## Proteome of GFP-negative cells sorted from the mouse cortex of GAD67-GFP sham-operated mice (rows 1–269 of 3230)

Young GAD67-GFP mice, in which GABAergic interneurons carry green fluorescent protein, underwent sham surgery (anaesthesia and scalp incision without craniotomy or impact). A day later, the cortex was enzymatically dissociated into single cells and sorted by flow cytometry. This page covers the cells lacking GFP, which include glia, vascular cells and non-GABAergic neurons.

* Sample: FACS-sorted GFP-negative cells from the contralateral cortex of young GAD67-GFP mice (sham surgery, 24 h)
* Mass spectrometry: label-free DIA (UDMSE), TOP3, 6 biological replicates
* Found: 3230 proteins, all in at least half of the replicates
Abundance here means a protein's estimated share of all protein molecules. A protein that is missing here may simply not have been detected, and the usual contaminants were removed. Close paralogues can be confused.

1. H2bc4 – Histone H2B type 1-C/E/G | 0.45%
2. Actg1 – Actin, cytoplasmic 2 | 0.41%
3. Tuba1a – Tubulin alpha-1A chain | 0.4%
4. H4c1 – Histone H4 | 0.4%
5. Ckb – Creatine kinase B-type | 0.38%
6. Hnrnpa2b1 – Heterogeneous nuclear ribonucleoproteins A2/B1 | 0.36%
7. Tpm3 – Tropomyosin alpha-3 chain | 0.36%
8. Acta2 – Actin, aortic smooth muscle | 0.35%
9. Hnrnpa3 – Heterogeneous nuclear ribonucleoprotein A3 | 0.34%
10. Gapdh – Glyceraldehyde-3-phosphate dehydrogenase | 0.33%
11. Ywhaz – 14-3-3 protein zeta/delta | 0.31%
12. H2ac12 – Histone H2A type 1-H | 0.31%
13. Ppia – Peptidyl-prolyl cis-trans isomerase A | 0.31%
14. Rps27a – Ubiquitin-ribosomal protein eS31 fusion protein | 0.31%
15. Atp5f1a – ATP synthase F(1) complex subunit alpha, mitochondrial | 0.3%
16. Lmnb1 – Lamin-B1 | 0.29%
17. Cfl1 – Cofilin-1 | 0.28%
18. Tubb5 – Tubulin beta-5 chain | 0.28%
19. Dpysl2 – Dihydropyrimidinase-related protein 2 | 0.28%
20. Eef1a1 – Elongation factor 1-alpha 1 | 0.28%
21. Hspa8 – Heat shock cognate 71 kDa protein | 0.28%
22. Hnrnpk – Heterogeneous nuclear ribonucleoprotein K | 0.27%
23. Ywhae – 14-3-3 protein epsilon | 0.26%
24. Pfn1 – Profilin-1 | 0.26%
25. Atp5f1b – ATP synthase F(1) complex catalytic subunit beta, mitochondrial | 0.26%
26. Glud1 – Glutamate dehydrogenase 1, mitochondrial | 0.26%
27. Eno1 – Alpha-enolase | 0.26%
28. Hnrnpa1 – Heterogeneous nuclear ribonucleoprotein A1 | 0.25%
29. H1-2 – Histone H1.2 | 0.24%
30. Arhgdia – Rho GDP-dissociation inhibitor 1 | 0.24%
31. Hsp90b1 – Endoplasmin | 0.23%
32. Tmsb4x – Thymosin beta-4 | 0.23%
33. Hsp90ab1 – Heat shock protein HSP 90-beta | 0.23%
34. Ldhb – L-lactate dehydrogenase B chain | 0.22%
35. Hspa5 – Endoplasmic reticulum chaperone BiP | 0.22%
36. Hnrnpu – Heterogeneous nuclear ribonucleoprotein U | 0.22%
37. Macf1 – Microtubule-actin cross-linking factor 1, isoforms 1/2/3/4 | 0.22%
38. Anxa3 – Annexin A3 | 0.22%
39. H3-3a – Histone H3.3 | 0.22%
40. Hsd17b10 – 3-hydroxyacyl-CoA dehydrogenase type-2 | 0.21%
41. Fabp7 – Fatty acid-binding protein, brain | 0.21%
42. Pdia3 – Protein disulfide-isomerase A3 | 0.21%
43. Aldoc – Fructose-bisphosphate aldolase C | 0.21%
44. Cltc – Clathrin heavy chain 1 | 0.2%
45. Hnrnpd – Heterogeneous nuclear ribonucleoprotein D0 | 0.2%
46. H1-5 – Histone H1.5 | 0.19%
47. Slc1a2 – Excitatory amino acid transporter 2 | 0.19%
48. Canx – Calnexin | 0.19%
49. Trpv3 – Transient receptor potential cation channel subfamily V member 3 | 0.19%, seen in 5 of 6
50. Ncl – Nucleolin | 0.18%
51. Vdac1 – Non-selective voltage-gated ion channel VDAC1 | 0.18%
52. Calr – Calreticulin | 0.18%
53. Npm1 – Nucleophosmin | 0.18%
54. Hba – Hemoglobin subunit alpha | 0.18%
55. Ctsd – Cathepsin D | 0.18%
56. Gnai2 – Guanine nucleotide-binding protein G(i) subunit alpha-2 | 0.18%
57. Fat4 – Protocadherin Fat 4 | 0.18%
58. Set – Protein SET | 0.17%
59. Dock3 – Dedicator of cytokinesis protein 3 | 0.17%
60. H2bu2 – H2B.U histone 2 | 0.17%
61. Cmya5 – Cardiomyopathy-associated protein 5 | 0.17%
62. Myh9 – Myosin-9 | 0.17%
63. Hnrnpf – Heterogeneous nuclear ribonucleoprotein F | 0.17%
64. Ywhaq – 14-3-3 protein theta | 0.16%
65. Rgs10 – Regulator of G-protein signaling 10 | 0.16%
66. Sptbn1 – Spectrin beta chain, non-erythrocytic 1 | 0.16%
67. Vim – Vimentin | 0.16%
68. Marcks – Myristoylated alanine-rich C-kinase substrate | 0.16%
69. H1-1 – Histone H1.1 | 0.16%
70. Dst – Dystonin | 0.16%
71. Tubb4b – Tubulin beta-4B chain | 0.16%
72. Kctd12 – BTB/POZ domain-containing protein KCTD12 | 0.16%
73. Glul – Glutamine synthetase | 0.16%
74. Arhgdib – Rho GDP-dissociation inhibitor 2 | 0.16%
75. Sptan1 – Spectrin alpha chain, non-erythrocytic 1 | 0.15%
76. Pkm – Pyruvate kinase PKM | 0.15%
77. Rps3 – Small ribosomal subunit protein uS3 | 0.15%
78. P4hb – Protein disulfide-isomerase | 0.15%
79. Syne2 – Nesprin-2 | 0.15%
80. Aco2 – Aconitate hydratase, mitochondrial | 0.15%
81. Cap1 – Adenylyl cyclase-associated protein 1 | 0.15%
82. Sfpq – Splicing factor, proline- and glutamine-rich | 0.15%
83. Macroh2a1 – Core histone macro-H2A.1 | 0.15%
84. Hspd1 – 60 kDa heat shock protein, mitochondrial | 0.15%
85. Vcp – Transitional endoplasmic reticulum ATPase | 0.15%
86. Crocc – Rootletin | 0.15%
87. Taldo1 – Transaldolase | 0.15%
88. Ddx39b – Spliceosome RNA helicase Ddx39b | 0.14%
89. Prdx1 – Peroxiredoxin-1 | 0.14%
90. Rnf213 – E3 ubiquitin-protein ligase RNF213 | 0.14%
91. Atg2b – Autophagy-related protein 2 homolog B | 0.14%
92. Crybb1 – Beta-crystallin B1 | 0.14%
93. Ldha – L-lactate dehydrogenase A chain | 0.14%
94. H1-0 – Histone H1.0 | 0.14%
95. Clic4 – Chloride intracellular channel protein 4 | 0.14%
96. Rps6 – Small ribosomal subunit protein eS6 | 0.14%
97. Tubb4a – Tubulin beta-4A chain | 0.14%
98. Cdk17 – Cyclin-dependent kinase 17 | 0.14%
99. Hsp90aa1 – Heat shock protein HSP 90-alpha | 0.14%
100. Dbi – Acyl-CoA-binding protein | 0.14%
101. Hnrnpm – Heterogeneous nuclear ribonucleoprotein M | 0.14%
102. Atp1a2 – Sodium/potassium-transporting ATPase subunit alpha-2 | 0.14%
103. H2ax – Histone H2AX | 0.14%
104. Nono – Non-POU domain-containing octamer-binding protein | 0.14%
105. Ablim1 – Actin-binding LIM protein 1 | 0.13%
106. H2az2 – Histone H2A.V | 0.13%
107. Tkt – Transketolase | 0.13%
108. Cdc42bpa – Serine/threonine-protein kinase MRCK alpha | 0.13%
109. Hnrnpab – Heterogeneous nuclear ribonucleoprotein A/B | 0.13%
110. Hnrnpl – Heterogeneous nuclear ribonucleoprotein L | 0.13%
111. Msn – Moesin | 0.13%
112. Dync1h1 – Cytoplasmic dynein 1 heavy chain 1 | 0.13%
113. Sptb – Spectrin beta chain, erythrocytic | 0.13%
114. Aftph – Aftiphilin | 0.13%
115. Ywhah – 14-3-3 protein eta | 0.13%
116. Eef1g – Elongation factor 1-gamma | 0.13%
117. Ran – GTP-binding nuclear protein Ran | 0.13%
118. Cs – Citrate synthase, mitochondrial | 0.13%
119. Prdx2 – Peroxiredoxin-2 | 0.13%
120. Mdh1 – Malate dehydrogenase, cytoplasmic | 0.13%
121. Rps8 – Small ribosomal subunit protein eS8 | 0.13%
122. Ywhab – 14-3-3 protein beta/alpha | 0.13%
123. Slc2a1 – Solute carrier family 2, facilitated glucose transporter member 1 | 0.13%
124. Tuba8 – Tubulin alpha-8 chain | 0.13%
125. Hnrnpc – Heterogeneous nuclear ribonucleoproteins C1/C2 | 0.13%
126. Fus – RNA-binding protein FUS | 0.13%
127. Trim28 – Transcription intermediary factor 1-beta | 0.12%
128. Kalrn – Kalirin | 0.12%
129. Hadha – Trifunctional enzyme subunit alpha, mitochondrial | 0.12%
130. Gstm1 – Glutathione S-transferase Mu 1 | 0.12%
131. Mdh2 – Malate dehydrogenase, mitochondrial | 0.12%
132. Anp32a – Acidic leucine-rich nuclear phosphoprotein 32 family member A | 0.12%
133. Tubb2a – Tubulin beta-2A chain | 0.12%
134. Zdbf2 – DBF4-type zinc finger-containing protein 2 homolog | 0.12%
135. Tppp – Tubulin polymerization-promoting protein | 0.12%
136. Cox4i1 – Cytochrome c oxidase subunit 4 isoform 1, mitochondrial | 0.12%
137. Tubb2b – Tubulin beta-2B chain | 0.12%
138. Cbx3 – Chromobox protein homolog 3 | 0.12%
139. Rab6b – Ras-related protein Rab-6B | 0.12%
140. Dnah17 – Dynein axonemal heavy chain 17 | 0.12%
141. Rps4x – Small ribosomal subunit protein eS4 | 0.12%
142. Gmfb – Glia maturation factor beta | 0.12%
143. Lmna – Prelamin-A/C | 0.12%
144. Srsf1 – Serine/arginine-rich splicing factor 1 | 0.12%
145. Lcp1 – Plastin-2 | 0.11%
146. Hnrnph2 – Heterogeneous nuclear ribonucleoprotein H2 | 0.11%
147. Cycs – Cytochrome c, somatic | 0.11%
148. Gdi2 – Rab GDP dissociation inhibitor beta | 0.11%
149. Hnrnph1 – Heterogeneous nuclear ribonucleoprotein H | 0.11%
150. Apob – Apolipoprotein B-100 | 0.11%
151. Tmed10 – Transmembrane emp24 domain-containing protein 10 | 0.11%
152. Dhx9 – ATP-dependent RNA helicase A | 0.11%
153. Ddx3x – ATP-dependent RNA helicase DDX3X | 0.11%
154. Srsf2 – Serine/arginine-rich splicing factor 2 | 0.11%
155. Ptma – Prothymosin alpha | 0.11%
156. Vdac2 – Non-selective voltage-gated ion channel VDAC2 | 0.11%
157. Sub1 – Activated RNA polymerase II transcriptional coactivator p15 | 0.1%
158. Pcbp2 – Poly(rC)-binding protein 2 | 0.1%
159. Cyrib – CYFIP-related Rac1 interactor B | 0.1%
160. Calm1 – Calmodulin | 0.1%
161. Gtf2i – General transcription factor II-I | 0.1%
162. Slc25a3 – Solute carrier family 25 member 3 | 0.1%
163. Atp5pd – ATP synthase peripheral stalk subunit d, mitochondrial | 0.1%
164. Psma7 – Proteasome subunit alpha type-7 | 0.1%
165. Uqcrc2 – Cytochrome b-c1 complex subunit 2, mitochondrial | 0.1%
166. Syncrip – Heterogeneous nuclear ribonucleoprotein Q | 0.1%
167. Capzb – F-actin-capping protein subunit beta | 0.1%
168. Hexb – Beta-hexosaminidase subunit beta | 0.1%
169. Atrip – ATR-interacting protein | 0.1%, seen in 5 of 6
170. Pdia6 – Protein disulfide-isomerase A6 | 0.1%
171. Ccdc88c – Protein Daple | 0.1%
172. Syne1 – Nesprin-1 | 0.1%
173. Herc2 – E3 ubiquitin-protein ligase HERC2 | 0.1%
174. Tpr – Nucleoprotein TPR | 0.1%
175. Phgdh – D-3-phosphoglycerate dehydrogenase | 0.1%
176. Aldh2 – Aldehyde dehydrogenase, mitochondrial | 0.1%
177. Eif4a3 – Eukaryotic initiation factor 4A-III | 0.099%
178. Arf1 – ADP-ribosylation factor 1 | 0.098%
179. Prxl2a – Peroxiredoxin-like 2A | 0.098%
180. Anxa5 – Annexin A5 | 0.098%
181. Rpl5 – Large ribosomal subunit protein uL18 | 0.098%
182. Aldoa – Fructose-bisphosphate aldolase A | 0.098%
183. Clic1 – Chloride intracellular channel protein 1 | 0.097%
184. Cnp – 2',3'-cyclic-nucleotide 3'-phosphodiesterase | 0.096%
185. Rps19 – Small ribosomal subunit protein eS19 | 0.095%
186. Hnrnpa0 – Heterogeneous nuclear ribonucleoprotein A0 | 0.095%
187. Slc25a5 – ADP/ATP translocase 2 | 0.095%
188. Dbn1 – Drebrin | 0.094%
189. Cotl1 – Coactosin-like protein | 0.094%
190. Pnp – Purine nucleoside phosphorylase | 0.094%
191. Ewsr1 – RNA-binding protein EWS | 0.094%
192. Coro1a – Coronin-1A | 0.094%
193. Tardbp – TAR DNA-binding protein 43 | 0.093%
194. Fsip2 – Fibrous sheath-interacting protein 2 | 0.093%
195. Prdx5 – Peroxiredoxin-5, mitochondrial | 0.092%
196. St13 – Hsc70-interacting protein | 0.092%
197. Tra2b – Transformer-2 protein homolog beta | 0.092%
198. Oxct1 – Succinyl-CoA:3-ketoacid coenzyme A transferase 1, mitochondrial | 0.092%
199. Emg1 – Ribosomal RNA small subunit methyltransferase NEP1 | 0.091%, seen in 5 of 6
200. H2ac20 – Histone H2A type 2-C | 0.09%
201. Prdx6 – Peroxiredoxin-6 | 0.09%
202. Snrpd1 – Small nuclear ribonucleoprotein Sm D1 | 0.09%
203. Idh2 – Isocitrate dehydrogenase [NADP], mitochondrial | 0.089%
204. Rplp0 – Large ribosomal subunit protein uL10 | 0.089%
205. Ckap5 – Cytoskeleton-associated protein 5 | 0.089%
206. Psmd3 – 26S proteasome non-ATPase regulatory subunit 3 | 0.089%
207. Dnah3 – Dynein axonemal heavy chain 3 | 0.089%
208. Eno2 – Gamma-enolase | 0.089%
209. Ptms – Parathymosin | 0.087%
210. Ddx3y – ATP-dependent RNA helicase DDX3Y | 0.087%
211. Rpl4 – Large ribosomal subunit protein uL4 | 0.087%
212. Gpi – Glucose-6-phosphate isomerase | 0.087%
213. Snrpd3 – Small nuclear ribonucleoprotein Sm D3 | 0.087%
214. Rpl18 – Large ribosomal subunit protein eL18 | 0.087%
215. Phf2 – Lysine-specific demethylase PHF2 | 0.087%
216. Eef2 – Elongation factor 2 | 0.087%
217. Hdgf – Hepatoma-derived growth factor | 0.086%
218. Khdrbs1 – KH domain-containing, RNA-binding, signal transduction-associated protein 1 | 0.086%
219. Ppib – Peptidyl-prolyl cis-trans isomerase B | 0.086%
220. Uba1 – Ubiquitin-like modifier-activating enzyme 1 | 0.086%
221. Kif1c – Kinesin-like protein KIF1C | 0.086%
222. Ccdc171 – Coiled-coil domain-containing protein 171 | 0.085%
223. Atp2a2 – Sarcoplasmic/endoplasmic reticulum calcium ATPase 2 | 0.085%
224. Pgam1 – Phosphoglycerate mutase 1 | 0.085%
225. Rpl31 – Large ribosomal subunit protein eL31 | 0.085%
226. Ddx17 – Probable ATP-dependent RNA helicase DDX17 | 0.085%
227. Ywhag – 14-3-3 protein gamma | 0.085%
228. Ddx5 – Probable ATP-dependent RNA helicase DDX5 | 0.085%
229. Bsg – Basigin | 0.085%
230. Hnrnpul2 – Heterogeneous nuclear ribonucleoprotein U-like protein 2 | 0.085%
231. Golga2 – Golgin subfamily A member 2 | 0.084%
232. Rack1 – Small ribosomal subunit protein RACK1 | 0.084%
233. Get3 – ATPase GET3 | 0.084%
234. Park7 – Parkinson disease protein 7 homolog | 0.084%
235. Iqgap1 – Ras GTPase-activating-like protein IQGAP1 | 0.083%
236. Slc25a4 – ADP/ATP translocase 1 | 0.083%
237. Rps3a – Small ribosomal subunit protein eS1 | 0.083%
238. Rpl13 – Large ribosomal subunit protein eL13 | 0.083%
239. Dhx57 – Putative ATP-dependent RNA helicase DHX57 | 0.083%
240. Rpl17 – Large ribosomal subunit protein uL22 | 0.083%
241. Dnah5 – Dynein axonemal heavy chain 5 | 0.083%
242. Basp1 – Brain acid soluble protein 1 | 0.082%
243. Hmgb2 – High mobility group protein B2 | 0.082%
244. Cep250 – Centrosome-associated protein CEP250 | 0.082%
245. Rpl11 – Large ribosomal subunit protein uL5 | 0.082%
246. Khsrp – Far upstream element-binding protein 2 | 0.082%
247. Col6a4 – Collagen alpha-4(VI) chain | 0.082%
248. Acads – Short-chain specific acyl-CoA dehydrogenase, mitochondrial | 0.082%
249. Myl6 – Myosin light polypeptide 6 | 0.082%
250. Abat – 4-aminobutyrate aminotransferase, mitochondrial | 0.082%
251. Alyref – THO complex subunit 4 | 0.081%
252. Elavl1 – ELAV-like protein 1 | 0.081%
253. Rpsa – Small ribosomal subunit protein uS2 | 0.081%
254. Rps28 – Small ribosomal subunit protein eS28 | 0.081%
255. Atp6v0a1 – V-type proton ATPase 116 kDa subunit a 1 | 0.081%
256. Srsf7 – Serine/arginine-rich splicing factor 7 | 0.08%
257. Eef1d – Elongation factor 1-delta | 0.08%
258. Aif1 – Allograft inflammatory factor 1 | 0.079%
259. Tpi1 – Triosephosphate isomerase | 0.079%
260. Etfa – Electron transfer flavoprotein subunit alpha, mitochondrial | 0.078%
261. Rpl7a – Large ribosomal subunit protein eL8 | 0.078%
262. Rpl9 – Large ribosomal subunit protein uL6 | 0.078%
263. Vdac3 – Non-selective voltage-gated ion channel VDAC3 | 0.077%
264. Rab7a – Ras-related protein Rab-7a | 0.077%
265. Pgk1 – Phosphoglycerate kinase 1 | 0.077%
266. Rpl23a – Large ribosomal subunit protein uL23 | 0.077%
267. Lta4h – Leukotriene A-4 hydrolase | 0.077%
268. Hspe1 – 10 kDa heat shock protein, mitochondrial | 0.077%
269. Rsl1d1 – Ribosomal L1 domain-containing protein 1 | 0.077%

Alongside histones, cytoskeletal actin and tubulin, glycolytic enzymes and chaperones, the astrocyte-enriched brain fatty acid-binding protein (Fabp7) and aldolase C (Aldoc) rank high, consistent with a large glial share in this fraction. The sorted population is a mixture of cell types rather than a single lineage.